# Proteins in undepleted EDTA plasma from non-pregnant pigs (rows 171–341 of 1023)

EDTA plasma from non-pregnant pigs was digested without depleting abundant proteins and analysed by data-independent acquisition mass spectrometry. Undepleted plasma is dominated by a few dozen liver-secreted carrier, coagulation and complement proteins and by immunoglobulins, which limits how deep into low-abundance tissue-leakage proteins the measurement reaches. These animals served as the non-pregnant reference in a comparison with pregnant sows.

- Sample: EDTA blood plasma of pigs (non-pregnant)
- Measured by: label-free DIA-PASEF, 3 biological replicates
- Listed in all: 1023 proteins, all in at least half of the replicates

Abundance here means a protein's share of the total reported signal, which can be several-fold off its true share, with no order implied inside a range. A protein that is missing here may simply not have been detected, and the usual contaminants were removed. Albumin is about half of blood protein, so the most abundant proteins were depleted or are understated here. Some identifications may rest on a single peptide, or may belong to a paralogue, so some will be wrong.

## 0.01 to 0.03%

| gene | protein |
| --- | --- |
| ABCA1 | ABC transporter domain-containing protein |
| ABI3BP | ABI family member 3 binding protein |
| ACE | Angiotensin-converting enzyme |
| ACTN1 | Alpha-actinin-1 |
| ACTN2 | Actinin alpha 2 |
| AFP | Alpha-fetoprotein |
| AMY2 | Pancreatic alpha-amylase |
| ANPEP | Aminopeptidase N |
| ANXA5 | Annexin |
| ARSG | Arylsulfatase G |
| B4GALT1 | Beta-1,4-galactosyltransferase |
| BLVRB | Biliverdin reductase B |
| CA1 | Carbonic anhydrase 1 |
| CA2 | Carbonic anhydrase |
| CA3 | Carbonic anhydrase 3 |
| CABIN1 | Calcineurin binding protein 1 |
| CACNA2D1 | Calcium voltage-gated channel auxiliary subunit alpha2delta 1 |
| CAT | Catalase |
| CAVIN2 | Caveolae associated protein 2 |
| CD109 | CD109 molecule |
| CD44 | CD44 antigen |
| CD55 | Sushi domain-containing protein |
| CDH13 | Cadherin-13 |
| CDH5 | Cadherin-5 |
| CFL1 | Cofilin-1 |
| CFP | Complement factor properdin |
| CHL1 | Cell adhesion molecule L1 like |
| CILP2 | Cartilage intermediate layer protein 2 |
| CNTRL | Centriolin |
| COL6A3 | Collagen type VI alpha 3 chain |
| COLEC10 | Collectin subfamily member 10 |
| COLEC11 | Collectin-11 |
| CRISP3 | Cysteine rich secretory protein 3 |
| CST3 | Cystatin C |
| CTSL | Procathepsin L |
| DHX33 | RNA helicase |
| DMD | Dystrophin |
| EFEMP1 | EGF-like domain-containing protein |
| EMILIN1 | Elastin microfibril interfacer 1 |
| ENO3 | Beta-enolase |
| ENPP2 | Transcription initiation factor TFIID subunit 2 |
| FBXO3 | F-box only protein 3 |
| FCN1 | Ficolin-1 |
| FERMT3 | FERM domain containing kindlin 3 |
| FLT4 | Vascular endothelial growth factor receptor 3 |
| GSTP1 | Glutathione S-transferase P |
| H2AC12 | Histone H2A |
| H6PD | Hexose-6-phosphate dehydrogenase/glucose 1-dehydrogenase |
| HSPA1B | Heat shock 70 kDa protein 1B |
| HSPA5 | Endoplasmic reticulum chaperone BiP |
| HSPG2 | Heparan sulfate proteoglycan 2 |
| HUWE1 | HECT-type E3 ubiquitin transferase |
| ICAM1 | Intercellular adhesion molecule 1 |
| IGFBP2 | Insulin-like growth factor-binding protein 2 |
| ILK | Integrin-linked protein kinase |
| ITGB3 | Integrin beta |
| LCP1 | Lymphocyte cytosolic protein 1 |
| LDHA | L-lactate dehydrogenase A chain |
| LIMS1 | LIM zinc-binding domain-containing protein |
| MAN2B1 | Alpha-mannosidase |
| MAP3K4 | mitogen-activated protein kinase kinase kinase |
| MB | Myoglobin |
| MBL2 | Mannose-binding protein C |
| MMP2 | 72 kDa type IV collagenase |
| MRC1 | Mannose receptor C-type 1 |
| MST1 | Macrophage stimulating 1 |
| MYH9 | Myosin-9 |
| MYL12B | Myosin light chain 12B |
| NCAM1 | Neural cell adhesion molecule 1 |
| NELL2 | Protein kinase C-binding protein NELL2 |
| NPG1/NPG2/NPG3/… | Cathelin |
| NUP153 | Nucleoporin 153 |
| OGN | Mimecan |
| OLFML3 | Olfactomedin like 3 |
| PARVB | Parvin beta |
| PCOLCE | Procollagen C-endopeptidase enhancer |
| PCYOX1 | Prenylcysteine oxidase 1 |
| PDIA3 | Protein disulfide-isomerase |
| PGAM1 | Phosphoglycerate mutase |
| PGAM2 | Phosphoglycerate mutase |
| PGK1 | Phosphoglycerate kinase 1 |
| PLA2G7 | Platelet-activating factor acetylhydrolase |
| PLEK | Pleckstrin |
| PLXDC2 | Plexin domain containing 2 |
| POSTN | Periostin |
| PPBP | Platelet basic protein |
| PPIA | Peptidyl-prolyl cis-trans isomerase A |
| PRDX2 | Peroxiredoxin-2 |
| PROCR | Protein C receptor |
| PTPRG | protein-tyrosine-phosphatase |
| RAB1A | Ras-related protein Rab-1A |
| RDX | Radixin |
| RNASE4 | Ribonuclease 4 |
| RSU1 | Ras suppressor protein 1 |
| SELENBP1 | Methanethiol oxidase |
| SELENOP | Selenoprotein P |
| SERPINB1 | Leukocyte elastase inhibitor |
| SERPINB10 | Serpin B10 |
| SLC3A2 | Solute carrier family 3 member 2 |
| SLC4A1 | Anion exchange protein |
| SOD3 | Superoxide dismutase |
| SRGN | Serglycin |
| TAGLN2 | Transgelin |
| TBX4 | T-box domain-containing protein |
| TFRC | Transferrin receptor protein 1 |
| TMPRSS9 | Transmembrane serine protease 9 |
| TPI1 | Triosephosphate isomerase |
| TRHDE | Thyrotropin releasing hormone degrading enzyme |
| TUBA4A | Tubulin alpha-4A chain |
| TUBB1 | Tubulin beta chain |
| UBC/UBA52 | Polyubiquitin-C |
| VASN | Vasorin |
| WDR1 | WD repeat domain 1 |
| ZYX | Zyxin |

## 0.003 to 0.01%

| symbol | protein |
| --- | --- |
| ACTN4 | Alpha-actinin-4 |
| ACTR3 | Actin-related protein 3 |
| ADAMTS13 | ADAM metallopeptidase with thrombospondin type 1 motif 13 |
| ALDOC | Fructose-bisphosphate aldolase |
| ANGPTL3 | Fibrinogen C-terminal domain-containing protein |
| ARF4 | ADP-ribosylation factor |
| ARPC4 | Actin related protein 2/3 complex subunit 4 |
| AVIL | Advillin |
| B4GAT1 | Beta-1,4-glucuronyltransferase 1 |
| CAP2 | Adenylyl cyclase-associated protein |
| CAPN1 | Calpain-1 catalytic subunit |
| CAPNS1 | Calpain small subunit 1 |
| CD93 | CD93 molecule |
| CDH1 | Cadherin-1 |
| CILP | Cartilage intermediate layer protein 1 |
| COL6A1 | Collagen type VI alpha 1 chain |
| CORO1C | Coronin |
| CTSA | Carboxypeptidase |
| DPEP2 | Dipeptidase |
| EHD4 | EH domain containing 4 |
| ERAP1 | Aminopeptidase |
| F7 | Coagulation factor VII |
| FHL1 | Four and a half LIM domains 1 |
| GP1BB | Glycoprotein Ib platelet subunit beta |
| GP2 | Glycoprotein 2 |
| HSP90AB1 | Heat shock protein HSP 90-beta |
| HSPA8 | Heat shock protein family A (Hsp70) member 8 |
| ITGB1 | Integrin beta-1 |
| LAMP2 | Lysosome-associated membrane glycoprotein 2-like luminal domain-containing protein |
| LECT2 | Leukocyte cell derived chemotaxin 2 |
| LTA4H | Leukotriene A(4) hydrolase |
| MASP2 | Mannan binding lectin serine peptidase 2 |
| MDH1 | Malate dehydrogenase, cytoplasmic |
| MFAP4 | Microfibril associated protein 4 |
| MSN | Moesin |
| MYH2 | Myosin-2 |
| MYL9 | Myosin regulatory light polypeptide 9 |
| NID1 | Nidogen 1 |
| NOTCH3 | Notch receptor 3 |
| OAF | Out at first protein homolog |
| PAEP | Beta-lactoglobulin-1A/1C |
| PDLIM1 | PDZ and LIM domain 1 |
| PEBP1 | Phosphatidylethanolamine-binding protein 1 |
| PLXDC1 | Plexin domain containing 1 |
| PRDX6 | Peroxiredoxin-6 |
| RAB10 | Ras-related protein Rab-10 |
| RAB11A | Ras-related protein Rab-11A |
| SH3BGRL3 | SH3 domain-binding glutamic acid-rich-like protein |
| SMPD1 | Sphingomyelin phosphodiesterase |
| SOD1 | Superoxide dismutase [Cu-Zn] |
| TARS2 | threonine--tRNA ligase |
| TNC | Tenascin |
| TNXB | Tenascin XB |
| TPM3 | Tropomyosin alpha-3 chain |
| TUBB | Tubulin beta chain |
| VCAM1 | Ig-like domain-containing protein |
| YKT6 | YKT6 v-SNARE homolog |